Mus musculus Syntaxin-binding protein 4 (Stxbp4) [Q9WV89]

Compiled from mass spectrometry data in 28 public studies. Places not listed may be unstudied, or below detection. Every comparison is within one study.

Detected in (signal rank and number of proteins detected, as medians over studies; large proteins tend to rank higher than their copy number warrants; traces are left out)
- reticulocytes — #1600 of 2500 (1 study)
- podocytes — #3000 of 7400 (1 study)
- full-grown oocytes — #2300 of 4200 (1 study)
- embryo head — #3200 of 7400 (1 study)
- mIMCD3 cells — #3000 of 5400 (1 study)
- IMG microglial cells — #3700 of 8100 (1 study)
- somites — #3600 of 7500 (1 study)
- mini-oocytes — #3300 of 6000 (1 study)
- neural progenitor cells — #3400 of 6300 (1 study)
- anterior presomitic mesoderm — #3700 of 7500 (1 study)
- kidney — #3600 of 7000 (4 studies, 3000 to 5500)
- posterior presomitic mesoderm — #3700 of 7400 (1 study)
- B16-F10 cells — #3900 of 7400 (1 study)
- MH22a cells — #3800 of 6300 (1 study)
- primary myoblasts — #3900 of 6000 (1 study)
- NIH-3T3 cells — #3800 of 5700 (1 study)
- liver — #4500 of 7500 (2 studies, 1900 to 7200)
- glomeruli — #5300 of 9700 (1 study)
- lung fibroblasts — #4600 of 7100 (1 study)
- kidney tubules — #4500 of 6600 (1 study)
- brain — #5600 of 9400 (3 studies, 3700 to 6100)
- forebrain — #5100 of 7600 (1 study)

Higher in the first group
- 96 h vs 0 h, in mouse embryonic stem cell-derived gastruloids: quantified only in 96 h (n=3)
- 120 h vs 0 h, in mouse embryonic stem cell-derived gastruloids: quantified only in 120 h (n=3)
- postnatal day 10 vs day 5, in oocytes isolated from mouse ovaries: 1.9x (n=6)

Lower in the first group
- 4 weeks vs 1 week of age, in kidney of C57BL/6J mice: 1.8x (n=10)
- 32 °C vs 37 °C, both in 350 mOsm/l medium, in quiescent primary lung fibroblasts from mice, grown to confluence in culture: 1.3x (n=2)
- 4F mini-oocytes (day 21) vs in vivo fully grown oocytes, in oocyte-like cells (mini-oocytes) induced in culture from mouse embryonic stem cells vs fully grown oocytes collected from ovaries of mice: 1.7x (n=3)
- 8F mini-oocytes (day 21) vs in vivo fully grown oocytes, in oocyte-like cells (mini-oocytes) induced in culture from mouse embryonic stem cells vs fully grown oocytes collected from ovaries of mice: 2.6x (n=3)
- postnatal day 21 vs day 15, in oocytes isolated from mouse ovaries: 2.7x (n=6)

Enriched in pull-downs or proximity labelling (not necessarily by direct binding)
- Homer1 intrabody-TurboID vs control TurboID, in biotinylated proteins captured from hippocampal CA1 pyramidal neurons of mice: 9.4x (n=4)
- KLF5 antibody pull-down vs IgG control, in anti-KLF5 and control IgG immunoprecipitations from mouse trophoblast stem cells: quantified only in TSC KLF5 (n=3)

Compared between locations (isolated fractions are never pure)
- kidney vs brain, in Mus musculus: 1.6x higher (n=2)
- nucleus vs whole cell input, in mouse neural stem cells: 1.6x lower (n=4)
- nucleus vs cytosol, in mouse neural stem cells: 1.7x lower (n=4)

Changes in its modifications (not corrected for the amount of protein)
- S12 phosphorylation (Q9WV89): 450 mOsm/l medium vs 350 mOsm/l control, both at 37 °C, in quiescent primary lung fibroblasts from mice, grown to confluence in culture: 1.4x higher (n=2)